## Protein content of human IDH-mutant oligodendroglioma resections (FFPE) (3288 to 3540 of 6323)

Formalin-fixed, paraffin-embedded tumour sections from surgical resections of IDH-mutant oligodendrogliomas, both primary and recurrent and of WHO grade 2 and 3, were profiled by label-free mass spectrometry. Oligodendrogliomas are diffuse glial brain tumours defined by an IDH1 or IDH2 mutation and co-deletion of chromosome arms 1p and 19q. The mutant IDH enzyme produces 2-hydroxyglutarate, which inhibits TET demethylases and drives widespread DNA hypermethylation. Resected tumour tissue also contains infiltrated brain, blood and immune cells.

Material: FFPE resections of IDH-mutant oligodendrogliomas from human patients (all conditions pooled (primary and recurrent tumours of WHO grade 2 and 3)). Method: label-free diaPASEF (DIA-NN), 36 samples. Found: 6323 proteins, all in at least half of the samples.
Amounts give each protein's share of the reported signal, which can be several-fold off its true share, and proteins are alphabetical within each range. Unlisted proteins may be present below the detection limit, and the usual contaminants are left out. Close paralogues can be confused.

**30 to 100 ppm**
AFDN (Afadin); AGO2 (Protein argonaute-2); ANKS1A (Ankyrin repeat and SAM domain-containing protein 1A); ANKS1B (Ankyrin repeat and sterile alpha motif domain-containing protein 1B); ANO10 (Anoctamin-10); APOL1 (Apolipoprotein L1); ARFIP2 (Arfaptin-2); ARHGEF17 (Rho guanine nucleotide exchange factor 17); ARID1B (AT-rich interactive domain-containing protein 1B); ARMC8 (Armadillo repeat-containing protein 8); ARMCX2 (Armadillo repeat-containing X-linked protein 2); ARVCF (Splicing regulator ARVCF); ATL2 (Atlastin-2); ATP2C1 (Calcium-transporting ATPase type 2C member 1); ATPAF2 (ATP synthase mitochondrial F1 complex assembly factor 2); ATRN (Attractin); AVL9 (Late secretory pathway protein AVL9 homolog); AXL (Tyrosine-protein kinase receptor UFO); BAG5 (BAG family molecular chaperone regulator 5); BCAS3 (BCAS3 microtubule associated cell migration factor); BCKDK (Branched-chain alpha-ketoacid dehydrogenase kinase); BTD (Biotinidase); C11orf98 (Uncharacterized protein C11orf98); C5 (Complement C5); C8G (Complement component C8 gamma chain); C9 (Complement component C9); CA4 (Carbonic anhydrase 4); CAMK4 (Calcium/calmodulin-dependent protein kinase type IV); CARNS1 (Carnosine synthase 1); CCDC137 (Coiled-coil domain-containing protein 137).
CCT6B (T-complex protein 1 subunit zeta-2); CD63 (CD63 antigen); CFD (Complement factor D); CLIP3 (CAP-Gly domain-containing linker protein 3); CLPTM1 (Putative lipid scramblase CLPTM1); CLVS2 (Clavesin-2); CMTM4 (CKLF-like MARVEL transmembrane domain-containing protein 4); CNOT9 (CCR4-NOT transcription complex subunit 9); COMTD1 (Catechol O-methyltransferase domain-containing protein 1); COPS7A (COP9 signalosome complex subunit 7a); CRTC1 (CREB-regulated transcription coactivator 1); CSNK1D (Casein kinase I isoform delta); CSPG5 (Chondroitin sulfate proteoglycan 5); CYBC1 (Cytochrome b-245 chaperone 1); CYP20A1 (Cytochrome P450 20A1); CYP51A1 (Lanosterol 14-alpha demethylase); DAB2IP (Disabled homolog 2-interacting protein); DAZAP1 (DAZ-associated protein 1); DIMT1 (Dimethyladenosine transferase); DIS3 (Exosome complex exonuclease RRP44); DNAJC8 (DnaJ homolog subfamily C member 8); DNMT1 (DNA (cytosine-5)-methyltransferase 1); DOCK3 (Dedicator of cytokinesis protein 3); EIF2A (Eukaryotic translation initiation factor 2A); EIF2D (Eukaryotic translation initiation factor 2D); EMC7 (Endoplasmic reticulum membrane protein complex subunit 7); FAM171A1 (Protein FAM171A1); FAM3C (Protein FAM3C); FBXL16 (F-box/LRR-repeat protein 16); FBXO41 (F-box only protein 41).
FCGBP (IgGFc-binding protein); FEZ1 (Fasciculation and elongation protein zeta-1); FGF2 (Fibroblast growth factor 2); FIG4 (Polyphosphoinositide phosphatase); FKBP1A (Peptidyl-prolyl cis-trans isomerase FKBP1A); GABARAPL1 (Gamma-aminobutyric acid receptor-associated protein-like 1); GABBR2 (Gamma-aminobutyric acid type B receptor subunit 2); GATAD2B (Transcriptional repressor p66-beta); GCA (Grancalcin); GGA1 (ADP-ribosylation factor-binding protein GGA1); GLMN (Glomulin); GLRX (Glutaredoxin-1); GMPPB (Mannose-1-phosphate guanylyltransferase catalytic subunit beta); GOLGA7 (Golgin subfamily A member 7); GRM5 (Metabotropic glutamate receptor 5); GTF3C5 (General transcription factor 3C polypeptide 5); GUCY1A2 (Guanylate cyclase soluble subunit alpha-2); HARS2 (Histidine--tRNA ligase, mitochondrial); HECTD3 (E3 ubiquitin-protein ligase HECTD3); HEXA (Beta-hexosaminidase subunit alpha); HMGN4 (High mobility group nucleosome-binding domain-containing protein 4); HOMER1 (Homer protein homolog 1); HOOK3 (Protein Hook homolog 3); HSPA14 (Heat shock 70 kDa protein 14); IDUA (Alpha-L-iduronidase); IGHV3-49 (Immunoglobulin heavy variable 3-49); IRF2BP1 (Interferon regulatory factor 2-binding protein 1); ISG15 (Ubiquitin-like protein ISG15); ITGB2 (Integrin beta-2); ITGB3 (Integrin beta-3).
ITPKB (Inositol-trisphosphate 3-kinase B); JAK1 (Tyrosine-protein kinase JAK1); JCHAIN (Immunoglobulin J chain); KCNJ10 (ATP-sensitive inward rectifier potassium channel 10); KIF5A (Kinesin heavy chain isoform 5A); KLC2 (Kinesin light chain 2); KLHL42 (Kelch-like protein 42); LACTB (Serine beta-lactamase-like protein LACTB, mitochondrial); LAMA4 (Laminin subunit alpha-4); LAMB1 (Laminin subunit beta-1); LAMTOR2 (Ragulator complex protein LAMTOR2); LPCAT3 (Lysophospholipid acyltransferase 5); LPP (Lipoma-preferred partner); LRP4 (Low-density lipoprotein receptor-related protein 4); LYRM7 (Complex III assembly factor LYRM7); LZTFL1 (Leucine zipper transcription factor-like protein 1); MAD1L1 (Mitotic spindle assembly checkpoint protein MAD1); MAGEL2 (MAGE-like protein 2); MANF (Mesencephalic astrocyte-derived neurotrophic factor); MAP3K5 (Mitogen-activated protein kinase kinase kinase 5); MAPKAPK2 (MAP kinase-activated protein kinase 2); MARS2 (Methionine--tRNA ligase, mitochondrial); MCRIP1 (Mapk-regulated corepressor-interacting protein 1); MDN1 (Midasin); MEAK7 (MTOR-associated protein MEAK7); MMGT1 (ER membrane protein complex subunit 5); MMP9 (Matrix metalloproteinase-9); MOB3A (MOB kinase activator 3A); MOB4 (MOB-like protein phocein); MPC1 (Mitochondrial pyruvate carrier 1).
MPDU1 (Mannose-P-dolichol utilization defect 1 protein); MPRIP (Myosin phosphatase Rho-interacting protein); MRC2 (C-type mannose receptor 2); MRM1 (rRNA methyltransferase 1, mitochondrial); MRPL44 (Large ribosomal subunit protein mL44); MRPL55 (Large ribosomal subunit protein mL55); MRPS14 (Small ribosomal subunit protein uS14m); MRPS31 (Small ribosomal subunit protein mS31); MRPS35 (Small ribosomal subunit protein mS35); MRRF (Ribosome-recycling factor, mitochondrial); MTAP (S-methyl-5'-thioadenosine phosphorylase); MTCL2 (Microtubule cross-linking factor 2); MTFR1L (Mitochondrial fission regulator 1-like); MTMR6 (Phosphatidylinositol-3,5-bisphosphate 3-phosphatase MTMR6); MX1 (Interferon-induced GTP-binding protein Mx1); MYO1B (Unconventional myosin-Ib); NADSYN1 (Glutamine-dependent NAD(+) synthetase); NDRG4 (Protein NDRG4); NDUFB8 (NADH dehydrogenase [ubiquinone] 1 beta subcomplex subunit 8, mitochondrial); NEDD4L (E3 ubiquitin-protein ligase NEDD4-like); NEO1 (Neogenin); NFIA (Nuclear factor 1 A-type); NFU1 (NFU1 iron-sulfur cluster scaffold homolog, mitochondrial); NGEF (Ephexin-1); NGLY1 (Peptide-N(4)-(N-acetyl-beta-glucosaminyl)asparagine amidase); NISCH (Nischarin); NKIRAS2 (NF-kappa-B inhibitor-interacting Ras-like protein 2); NRM (Nurim); NRXN1 (Neurexin-1); NUDT12 (NAD-capped RNA hydrolase NUDT12).
NUP35 (Nucleoporin NUP35); ODR4 (Protein odr-4 homolog); OS9 (Protein OS-9); OSBPL1A (Oxysterol-binding protein-related protein 1); OSBPL6 (Oxysterol-binding protein-related protein 6); OSTF1 (Osteoclast-stimulating factor 1); PACS2 (Phosphofurin acidic cluster sorting protein 2); PALLD (Palladin); PALS1 (Protein PALS1); PARG (Poly(ADP-ribose) glycohydrolase); PBLD (Phenazine biosynthesis-like domain-containing protein); PCDH1 (Protocadherin-1); PCNT (Pericentrin); PDK1 ([Pyruvate dehydrogenase (acetyl-transferring)] kinase isozyme 1, mitochondrial); PDPK1 (3-phosphoinositide-dependent protein kinase 1); PDS5A (Sister chromatid cohesion protein PDS5 homolog A); PDS5B (Sister chromatid cohesion protein PDS5 homolog B); PFDN1 (Prefoldin subunit 1); PFDN4 (Prefoldin subunit 4); PFDN5 (Prefoldin subunit 5); PGK2 (Phosphoglycerate kinase 2); PHKG1 (Phosphorylase b kinase gamma catalytic chain, skeletal muscle/heart isoform); PIK3C3 (Phosphatidylinositol 3-kinase catalytic subunit type 3); PKN2 (Serine/threonine-protein kinase N2); PLSCR4 (Phospholipid scramblase 4); PPID (Peptidyl-prolyl cis-trans isomerase D); PPIH (Peptidyl-prolyl cis-trans isomerase H); PPP1R21 (Protein phosphatase 1 regulatory subunit 21); PPP5C (Serine/threonine-protein phosphatase 5); PRKACG (cAMP-dependent protein kinase catalytic subunit gamma).
PRRC2A (Protein PRRC2A); PRXL2B (Prostamide/prostaglandin F synthase); PTGIS (Prostacyclin synthase); PTMA (Prothymosin alpha); PTP4A2 (Protein tyrosine phosphatase type IVA 2); PTPN6 (Tyrosine-protein phosphatase non-receptor type 6); PTPRC (Receptor-type tyrosine-protein phosphatase C); PYCR1 (Pyrroline-5-carboxylate reductase 1, mitochondrial); RAB39B (Ras-related protein Rab-39B); RABGGTA (Geranylgeranyl transferase type-2 subunit alpha); RABL3 (Rab-like protein 3); RBM17 (Splicing factor 45); RCN2 (Reticulocalbin-2); RIGI (Antiviral innate immune response receptor RIG-I); RNMT (mRNA cap guanine-N(7) methyltransferase); RPS6KA3 (Ribosomal protein S6 kinase alpha-3); RRM1 (Ribonucleoside-diphosphate reductase large subunit); RYR2 (Ryanodine receptor 2); SACS (Sacsin); SCIN (Scinderin); SCYL1 (N-terminal kinase-like protein); SEMA4B (Semaphorin-4B); SERPINF1 (Pigment epithelium-derived factor); SFXN4 (Sideroflexin-4); SH3GL3 (Endophilin-A3); SHTN1 (Shootin-1); SIK3 (Serine/threonine-protein kinase SIK3); SIPA1 (Signal-induced proliferation-associated protein 1); SLC15A2 (Solute carrier family 15 member 2); SLC25A20 (Mitochondrial carnitine/acylcarnitine carrier protein).
SLC27A4 (Long-chain fatty acid transport protein 4); SLC7A5 (Large neutral amino acids transporter small subunit 1); SNX30 (Sorting nexin-30); SOX8 (Transcription factor SOX-8); SPARCL1 (SPARC-like protein 1); STK38 (Serine/threonine-protein kinase 38); STRN4 (Striatin-4); STX16 (Syntaxin-16); STX17 (Syntaxin-17); STX6 (Syntaxin-6); SUPT5H (Transcription elongation factor SPT5); SYT17 (Synaptotagmin-17); TBCE (Tubulin-specific chaperone E); TBCEL (Tubulin-specific chaperone cofactor E-like protein); TBK1 (Serine/threonine-protein kinase TBK1); TBL2 (Transducin beta-like protein 2); TGFB1I1 (Transforming growth factor beta-1-induced transcript 1 protein); TIA1 (Cytotoxic granule associated RNA binding protein TIA1); TIGAR (Fructose-2,6-bisphosphatase TIGAR); TM9SF2 (Transmembrane 9 superfamily member 2); TMEM100 (Transmembrane protein 100); TOR1A (Torsin-1A); TP53RK (EKC/KEOPS complex subunit TP53RK); TRIM67 (Tripartite motif-containing protein 67); TRMT6 (tRNA (adenine(58)-N(1))-methyltransferase non-catalytic subunit TRM6); TTC7B (Tetratricopeptide repeat protein 7B); TTN (Titin); TUBB8 (Tubulin beta-8 chain); UBE2L6 (Ubiquitin/ISG15-conjugating enzyme E2 L6); UPF2 (Regulator of nonsense transcripts 2).
UQCC2 (Ubiquinol-cytochrome c reductase complex assembly factor 2); USP15 (Ubiquitin carboxyl-terminal hydrolase 15); USP19 (Ubiquitin carboxyl-terminal hydrolase 19); VAC14 (Protein VAC14 homolog); VPS39 (Vam6/Vps39-like protein); VTI1B (Vesicle transport through interaction with t-SNAREs homolog 1B); WASF1 (Actin-binding protein WASF1); WBP11 (WW domain-binding protein 11); WDR26 (WD repeat-containing protein 26); WDR5 (WD repeat-containing protein 5); XAB2 (Pre-mRNA-splicing factor SYF1); XRCC1 (DNA repair protein XRCC1); ZFYVE1 (Zinc finger FYVE domain-containing protein 1).